Thioredoxin-related transmembrane protein 1 (APZ42_013804) in Daphnia magna [A0A162QFG1]

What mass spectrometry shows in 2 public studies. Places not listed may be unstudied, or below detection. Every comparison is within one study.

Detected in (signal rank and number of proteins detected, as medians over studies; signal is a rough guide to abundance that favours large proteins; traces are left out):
- whole organism — no. 530 of 2300 (1 study)
- whole body — no. 1100 of 4400 (1 study)
- gut — no. 2000 of 5000 (1 study)